Title: Tc00.1047053509683.117 (40S ribosomal protein S4), Trypanosoma cruzi

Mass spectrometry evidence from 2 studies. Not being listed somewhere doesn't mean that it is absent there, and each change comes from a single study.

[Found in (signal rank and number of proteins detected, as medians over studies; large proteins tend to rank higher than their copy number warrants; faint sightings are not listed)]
• amastigotes [#77 of 4700 (1 study)]
• epimastigotes [#100 of 7500 (1 study)]
• cultured cells [#100 of 1900 (1 study)]
• trypomastigotes [#140 of 3400 (1 study)]